**KIAA1210 homolog (Kiaa1210) in Rattus norvegicus**

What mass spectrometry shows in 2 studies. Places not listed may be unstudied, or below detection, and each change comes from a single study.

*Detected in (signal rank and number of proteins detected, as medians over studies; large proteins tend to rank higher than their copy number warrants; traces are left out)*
  testis  no. 1300 of 4400 (2 studies, 1100 to 1600)

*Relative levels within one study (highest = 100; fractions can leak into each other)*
  testis 100

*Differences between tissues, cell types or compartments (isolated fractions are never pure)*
  testis vs kidney [Rattus norvegicus]: quantified only in testis (n=4)